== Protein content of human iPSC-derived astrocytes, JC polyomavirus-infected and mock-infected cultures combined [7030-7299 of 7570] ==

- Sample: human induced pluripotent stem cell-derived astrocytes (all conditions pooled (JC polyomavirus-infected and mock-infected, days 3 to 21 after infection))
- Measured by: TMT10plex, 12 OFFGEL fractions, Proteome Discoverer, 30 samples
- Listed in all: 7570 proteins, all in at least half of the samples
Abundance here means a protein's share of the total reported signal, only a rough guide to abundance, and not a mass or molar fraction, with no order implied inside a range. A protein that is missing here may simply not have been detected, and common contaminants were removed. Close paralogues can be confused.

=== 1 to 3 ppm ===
gene,accession,name
ACTN3,Q08043,Alpha-actinin-3
ADAM19,Q9H013,Disintegrin and metalloproteinase domain-containing protein 19
ADAT1,Q9BUB4,tRNA-specific adenosine deaminase 1
AKAP7,Q9P0M2,A-kinase anchor protein 7 isoform gamma
AP5B1,Q2VPB7,AP-5 complex subunit beta-1
BLTP1,Q2LD37,Bridge-like lipid transfer protein family member 1
BORCS8,Q96FH0,BLOC-1-related complex subunit 8
BRAF,P15056,Serine/threonine-protein kinase B-raf
BRIP1,Q9BX63,Fanconi anemia group J protein
C19orf47,Q8N9M1,Uncharacterized protein C19orf47
C2CD4C,Q8TF44,C2 calcium-dependent domain-containing protein 4C
CCP110,O43303,Centriolar coiled-coil protein of 110 kDa
CEBPB,P17676,CCAAT/enhancer-binding protein beta
CENPM,B1AHQ6,Centromere protein M
CENPW,Q5EE01,Centromere protein W
CEP120,A0A6Q8PF83,Centrosomal protein of 120 kDa
CEP128,Q6ZU80,Centrosomal protein of 128 kDa
CEP57,F5GYW0,Centrosomal protein of 57 kDa
CINP,Q9BW66,Cyclin-dependent kinase 2-interacting protein
CLN8,Q9UBY8,Protein CLN8
CLTCL1,P53675,Clathrin heavy chain 2
COBL,J3KR05,Protein cordon-bleu
CPEB4,Q17RY0,Cytoplasmic polyadenylation element-binding protein 4
DIS3L,Q8TF46,DIS3-like exonuclease 1
DOLK,Q9UPQ8,Dolichol kinase
DOLPP1,Q86YN1,Dolichyldiphosphatase 1
DTX3,Q8N9I9,Probable E3 ubiquitin-protein ligase DTX3
DUS1L,H0YGW8,tRNA-dihydrouridine(16/17) synthase
DVL1,O14640,Segment polarity protein dishevelled homolog DVL-1
ENPP1,P22413,Ectonucleotide pyrophosphatase/phosphodiesterase family member 1
ERCC8,A0A6Q8PH55,DNA excision repair protein ERCC-8
EYA3,Q99504,Protein phosphatase EYA3
FAM200C,Q8IZ13,Protein FAM200C
FANCG,O15287,Fanconi anemia group G protein
FPGS,Q05932,"Folylpolyglutamate synthase, mitochondrial"
FREM2,Q5SZK8,FRAS1-related extracellular matrix protein 2
FSAF1,Q8NDD1,40S small subunit processome assembly factor 1
GHDC,Q8N2G8,GH3 domain-containing protein
GPSM2,A0A6Q8PGW7,G-protein-signaling modulator 2
GXYLT1,Q4G148,Glucoside xylosyltransferase 1
H2BC20P,Q6DN03,Putative histone H2B type 2-C
H7C417,H7C417,Mitochondrial 18 kDa protein
HLA-F,P30511,"HLA class I histocompatibility antigen, alpha chain F"
HPS4,Q9NQG7,BLOC-3 complex member HPS4
IMPDH1,P20839,Inosine-5'-monophosphate dehydrogenase 1
IQCE,Q6IPM2,IQ domain-containing protein E
ITGB1BP1,O14713,Integrin beta-1-binding protein 1
KANSL1,Q7Z3B3,KAT8 regulatory NSL complex subunit 1
KANSL2,H0YIQ8,KAT8 regulatory NSL complex subunit 2
KAT2B,Q92831,Histone acetyltransferase KAT2B
KATNIP,O60303,Katanin-interacting protein
KCTD20,Q7Z5Y7,BTB/POZ domain-containing protein KCTD20
KIAA1549,Q9HCM3,UPF0606 protein KIAA1549
KLF12,Q9Y4X4,Krueppel-like factor 12
LIN7A,O14910,Protein lin-7 homolog A
MAGI2,A0A1B0GTH8,"Membrane-associated guanylate kinase, WW and PDZ domain-containing protein 2"
MARK4,Q96L34,MAP/microtubule affinity-regulating kinase 4
MED13,Q9UHV7,Mediator of RNA polymerase II transcription subunit 13
METRNL,Q641Q3,Meteorin-like protein
MSRB2,Q9Y3D2,"Methionine-R-sulfoxide reductase B2, mitochondrial"
MTFR1,H0YBZ4,Mitochondrial fission regulator 1
NFATC1,O95644,"Nuclear factor of activated T-cells, cytoplasmic 1"
NHS,A0A087WWC4,Nance-Horan syndrome protein
NHSL2,Q5HYW2,NHS-like protein 2
NLGN4Y,B4DHI3,"Neuroligin-4, Y-linked"
NOVA1,P51513,RNA-binding protein Nova-1
NPAS3,F8VR32,Neuronal PAS domain-containing protein 3
NPHP4,O75161,Nephrocystin-4
OXSM,Q9NWU1,"3-oxoacyl-[acyl-carrier-protein] synthase, mitochondrial"
PCDH18,Q9HCL0,Protocadherin-18
PDSS2,Q86YH6,All trans-polyprenyl-diphosphate synthase PDSS2
PLD1,Q13393,Phospholipase D1
POC5,Q8NA72,Centrosomal protein POC5
POLD4,Q9HCU8,DNA polymerase delta subunit 4
PPP1R12B,O60237,Protein phosphatase 1 regulatory subunit 12B
PTPN21,Q16825,Tyrosine-protein phosphatase non-receptor type 21
PTX3,P26022,Pentraxin-related protein PTX3
RAB38,P57729,Ras-related protein Rab-38
RAD17,A0A0G2JPT5,Cell cycle checkpoint protein RAD17
RANBP17,Q9H2T7,Ran-binding protein 17
RBM18,Q96H35,Probable RNA-binding protein 18
RCE1,Q9Y256,CAAX prenyl protease 2
REV1,Q9UBZ9,DNA repair protein REV1
RMDN2,C9JGB2,Regulator of microtubule dynamics protein 2
RNF187,A0A1X7SBW3,E3 ubiquitin-protein ligase RNF187
RNF34,H7BYJ1,E3 ubiquitin-protein ligase RNF34
RNPC3,Q96LT9,RNA-binding region-containing protein 3
RPS6KB2,Q9UBS0,Ribosomal protein S6 kinase beta-2
RPUSD4,Q96CM3,"Pseudouridylate synthase RPUSD4, mitochondrial"
RSBN1L,Q6PCB5,Lysine-specific demethylase RSBN1L
SDCCAG8,Q86SQ7,Serologically defined colon cancer antigen 8
SLC20A1,Q8WUM9,Sodium-dependent phosphate transporter 1
SPATA18,E7EVV3,Mitochondria-eating protein
SPIN2B,Q9BPZ2,Spindlin-2B
SULT2B1,O00204,Sulfotransferase 2B1
SUPT20H,F6S7C4,Transcription factor SPT20 homolog
TDRKH,F6TB26,Tudor and KH domain-containing protein
TERF1,P54274,Telomeric repeat-binding factor 1
TFDP1,Q5JSB5,Transcription factor Dp-1
TRPM7,Q96QT4,Transient receptor potential cation channel subfamily M member 7
TTPAL,Q9BTX7,Alpha-tocopherol transfer protein-like
UBE2E3,R4GND1,Ubiquitin-conjugating enzyme E2 E3
UROS,A0A3B3IS76,Hydroxymethylbilane hydrolyase [cyclizing]
USP20,Q9Y2K6,Ubiquitin carboxyl-terminal hydrolase 20
USP38,Q8NB14,Ubiquitin carboxyl-terminal hydrolase 38
USP54,Q70EL1,Ubiquitin carboxyl-terminal hydrolase 54
VRK3,Q8IV63,Serine/threonine-protein kinase VRK3
ZDHHC20,Q5W0Z9,Palmitoyltransferase ZDHHC20
ZFP1,J3KNQ1,Zinc finger protein 1 homolog
ZFP36L2,P47974,mRNA decay activator protein ZFP36L2
ZNF286A,Q9HBT8,Zinc finger protein 286A
ZNF672,Q499Z4,Zinc finger protein 672

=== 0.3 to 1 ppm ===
symbol,accession,description
A0A2R8Y471,A0A2R8Y471,Ral guanine nucleotide dissociation stimulator
ABITRAM,Q9NX38,Protein Abitram
ADARB1,P78563,Double-stranded RNA-specific editase 1
AGAP1,A0A087X1U1,"Arf-GAP with GTPase, ANK repeat and PH domain-containing protein 1"
AJM1,C9J069,Apical junction component 1 homolog
AKAP6,Q13023,A-kinase anchor protein 6
ALKBH8,Q96BT7,tRNA (carboxymethyluridine(34)-5-O)-methyltransferase ALKBH8
AMACR,Q9UHK6,Alpha-methylacyl-CoA racemase
AMN1,Q8IY45,Protein AMN1 homolog
ANKRD16,Q6P6B7,Ankyrin repeat domain-containing protein 16
ANKRD40,Q6AI12,Ankyrin repeat domain-containing protein 40
APBB2,H0YAJ5,Amyloid-beta A4 precursor protein-binding family B member 2
ARID4A,P29374,AT-rich interactive domain-containing protein 4A
ARMC5,J3KQ26,Armadillo repeat-containing protein 5
ARSK,E9PGI0,Arylsulfatase K
BCHE,F8WF14,Carboxylic ester hydrolase
BFAR,H3BMP2,Bifunctional apoptosis regulator
BHLHE40,O14503,Class E basic helix-loop-helix protein 40
BICRA,A0A087WWH3,BRD4-interacting chromatin-remodeling complex-associated protein
BMP2K,Q9NSY1,BMP-2-inducible protein kinase
BRD9,Q9H8M2,Bromodomain-containing protein 9
BTD,C9JSN9,Biotinidase
C1GALT1C1,Q96EU7,C1GALT1-specific chaperone 1
C1QTNF6,Q9BXI9,Complement C1q tumor necrosis factor-related protein 6
CBWD1,A0A087X140,COBW domain-containing protein 1
CCDC136,H7C4R2,Coiled-coil domain-containing protein 136
CEP68,Q76N32,Centrosomal protein of 68 kDa
CGRRF1,G3V229,Cell growth regulator with RING finger domain protein 1
CHRM3,P20309,Muscarinic acetylcholine receptor M3
CLCN5,P51795,H(+)/Cl(-) exchange transporter 5
CLK1,A0A087WVK0,Dual-specificity protein kinase CLK1
CREB3L2,Q70SY1,Cyclic AMP-responsive element-binding protein 3-like protein 2
DDX26B,A0A1W2PPI5,"DEAD/H (Asp-Glu-Ala-Asp/His) box polypeptide 26B, isoform CRA_b"
DENND6A,Q8IWF6,Protein DENND6A
DFFB,O76075,DNA fragmentation factor subunit beta
DRAXIN,Q8NBI3,Draxin
EDNRA,P25101,Endothelin-1 receptor
EFCAB14,A0A6I8PIP2,EF-hand calcium-binding domain-containing protein 14
EFHC1,A0A1B0GTB1,EF-hand domain-containing protein 1
EPC1,A0A590UJN0,Enhancer of polycomb homolog
ESCO2,Q56NI9,N-acetyltransferase ESCO2
FDX2,Q6P4F2,"Ferredoxin-2, mitochondrial"
FHIP1B,Q8N612,FHF complex subunit HOOK-interacting protein 1B
FOXN3,O00409,Forkhead box protein N3
FRS2,Q8WU20,Fibroblast growth factor receptor substrate 2
FTSJ1,Q9UET6,tRNA (cytidine(32)/guanosine(34)-2'-O)-methyltransferase
GARNL3,Q5VVW2,GTPase-activating Rap/Ran-GAP domain-like protein 3
GAS6,Q14393,Growth arrest-specific protein 6
GEM,P55040,GTP-binding protein GEM
GGACT,Q9BVM4,Gamma-glutamylaminecyclotransferase
GLCCI1,Q86VQ1,Glucocorticoid-induced transcript 1 protein
GLI3,P10071,Transcriptional activator GLI3
GNB1L,Q9BYB4,Guanine nucleotide-binding protein subunit beta-like protein 1
GNPTAB,Q3T906,N-acetylglucosamine-1-phosphotransferase subunits alpha/beta
GRK6,F8W9W2,G protein-coupled receptor kinase
GTPBP3,Q969Y2,"5-taurinomethyluridine-[tRNA] synthase subunit GTPB3, mitochondrial"
H7C0S8,H7C0S8,RPOL4c domain-containing protein
HAX1,E9PIQ7,HCLS1-associated protein X-1
HECW2,Q9P2P5,E3 ubiquitin-protein ligase HECW2
INO80E,Q8NBZ0,INO80 complex subunit E
JMJD6,B2WTI3,Bifunctional arginine demethylase and lysyl-hydroxylase JMJD6
KIAA0586,A0A087WYM5,Protein TALPID3
KLF13,A0A087X1K6,Krueppel-like factor 13
KMT5B,Q4FZB7,Histone-lysine N-methyltransferase KMT5B
LARP1B,A0A3B3ISF0,La-related protein 1B
LEG1,Q6P5S2,Protein LEG1 homolog
LIN7B,Q9HAP6,Protein lin-7 homolog B
LRCH2,Q5VUJ6,Leucine-rich repeat and calponin homology domain-containing protein 2
LTBP2,Q14767,Latent-transforming growth factor beta-binding protein 2
MAD2L1BP,Q15013,MAD2L1-binding protein
MAFF,Q9ULX9,Transcription factor MafF
MAP7,Q14244,Ensconsin
MEGF10,Q96KG7,Multiple epidermal growth factor-like domains protein 10
MEGF9,Q9H1U4,Multiple epidermal growth factor-like domains protein 9
METTL18,O95568,Histidine protein methyltransferase 1 homolog
MEX3C,Q5U5Q3,RNA-binding E3 ubiquitin-protein ligase MEX3C
MGLL,Q99685,Monoglyceride lipase
MLPH,H7C3K9,Melanophilin
MMS22L,Q6ZRQ5,Protein MMS22-like
MPHOSPH9,Q99550,M-phase phosphoprotein 9
MRPL50,Q8N5N7,Large ribosomal subunit protein mL50
MSL1,J3QQY0,Male-specific lethal 1 homolog
MTARC2,Q969Z3,Mitochondrial amidoxime reducing component 2
MTMR11,A4FU01,Myotubularin-related protein 11
NAPB,A0A087WZQ7,Beta-soluble NSF attachment protein
NDFIP2,A0A0C4DGW0,NEDD4 family-interacting protein 2
NOMO1,A0A0G2JN29,Nodal modulator 1
NPM3,O75607,Nucleoplasmin-3
NPRL3,Q12980,GATOR1 complex protein NPRL3
NSMAF,Q92636,Protein FAN
NSMCE4A,Q9NXX6,Non-structural maintenance of chromosomes element 4 homolog A
NUAK2,Q9H093,NUAK family SNF1-like kinase 2
PCGF5,Q86SE9,Polycomb group RING finger protein 5
PGGHG,Q32M88,Protein-glucosylgalactosylhydroxylysine glucosidase
PHF19,A0A087X169,PHD finger protein 19
PHYH,O14832,"Phytanoyl-CoA dioxygenase, peroxisomal"
PI4K2B,Q8TCG2,Phosphatidylinositol 4-kinase type 2-beta
PIAS1,O75925,E3 SUMO-protein ligase PIAS1
PLS1,Q14651,Plastin-1
POLE2,P56282,DNA polymerase epsilon subunit 2
PPP1R14B,Q96C90,Protein phosphatase 1 regulatory subunit 14B
PPP1R14C,Q8TAE6,Protein phosphatase 1 regulatory subunit 14C
PPP2R3B,Q9Y5P8,Serine/threonine-protein phosphatase 2A regulatory subunit B'' subunit beta
PRR5L,Q6MZQ0,Proline-rich protein 5-like
PWWP3A,A0A0D9SGJ8,PWWP domain-containing DNA repair factor 3A
RAB36,O95755,Ras-related protein Rab-36
RAD51,Q06609,DNA repair protein RAD51 homolog 1
RASSF4,Q9H2L5,Ras association domain-containing protein 4
RBFA,Q8N0V3,"Putative ribosome-binding factor A, mitochondrial"
RFTN2,Q52LD8,Raftlin-2
RFX2,P48378,DNA-binding protein RFX2
RGS17,Q9UGC6,Regulator of G-protein signaling 17
RHOBTB3,O94955,Rho-related BTB domain-containing protein 3
RNFT2,Q96EX2,E3 ubiquitin-protein ligase RNFT2
RPF1,Q9H9Y2,Ribosome production factor 1
RPL3L,Q92901,Ribosomal protein uL3-like
RRAGD,Q9NQL2,Ras-related GTP-binding protein D
SECISBP2,Q96T21,Selenocysteine insertion sequence-binding protein 2
SENP2,Q9HC62,Sentrin-specific protease 2
SERPING1,E9PGN7,Plasma protease C1 inhibitor
SEZ6L2,A0A087WYL5,Seizure 6-like protein 2
SLC15A2,Q16348,Solute carrier family 15 member 2
SLC36A1,E7EW39,Proton-coupled amino acid transporter 1
SLIT1,Q5T0V4,Slit homolog 1 protein
SMAD5,Q99717,Mothers against decapentaplegic homolog 5
SNX21,Q5JZH3,Sorting nexin-21
SZT2,Q5T011,KICSTOR complex protein SZT2
TATDN2,Q93075,3'-5' RNA nuclease TATDN2
TBC1D22B,Q9NU19,TBC1 domain family member 22B
TEP1,Q99973,Telomerase protein component 1
TINF2,B4DFJ1,TERF1-interacting nuclear factor 2
TLR3,O15455,Toll-like receptor 3
TM2D1,Q9BX74,TM2 domain-containing protein 1
TMEM135,Q86UB9,Transmembrane protein 135
TMEM41A,Q96HV5,Transmembrane protein 41A
TMUB2,Q71RG4,Transmembrane and ubiquitin-like domain-containing protein 2
TNFRSF1A,P19438,Tumor necrosis factor receptor superfamily member 1A
TRAPPC6A,O75865,Trafficking protein particle complex subunit 6A
TREX1,Q9NSU2,Three-prime repair exonuclease 1
TRO,G5E9N2,Trophinin
TRPS1,E5RJ97,Zinc finger transcription factor Trps1
TRPT1,Q86TN4,tRNA 2'-phosphotransferase 1
TTF1,Q15361,Transcription termination factor 1
TUSC2,O75896,Tumor suppressor candidate 2
ULK3,Q6PHR2,Serine/threonine-protein kinase ULK3
UQCC3,Q6UW78,Ubiquinol-cytochrome-c reductase complex assembly factor 3
USF2,M0QXT0,Upstream stimulatory factor 2
UTY,F5H8B4,Histone demethylase UTY
VARS2,A0A0G2JL52,Valyl-tRNA synthetase
VASN,Q6EMK4,Vasorin
VPS54,Q9P1Q0,Vacuolar protein sorting-associated protein 54
ZCCHC24,Q8N2G6,Zinc finger CCHC domain-containing protein 24
ZDHHC21,Q8IVQ6,Palmitoyltransferase ZDHHC21
ZFHX4,Q86UP3,Zinc finger homeobox protein 4
ZFPM1,Q8IX07,Zinc finger protein ZFPM1
ZNF187,A0A087X2F1,Zinc finger and SCAN domain-containing protein 26
ZNF195,A0A087WT67,Zinc finger protein 195
ZNF91,Q05481,Zinc finger protein 91